Streptomyces coelicolor SCO3115 – SUKH-4 family immunity protein

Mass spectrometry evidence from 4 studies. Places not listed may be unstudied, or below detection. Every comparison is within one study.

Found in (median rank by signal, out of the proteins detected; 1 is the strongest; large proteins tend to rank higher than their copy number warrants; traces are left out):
* cultured cells  no. 1100 of 1800 (3 studies, 980 to 1300)

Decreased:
* Streptomyces coelicolor colonies grown on SFM agar; strain 2H1A vs wild type: 1.8-fold (n=3)
* Streptomyces coelicolor colonies grown on SFM agar; strain 9H1B vs wild type: 1.6-fold (n=3)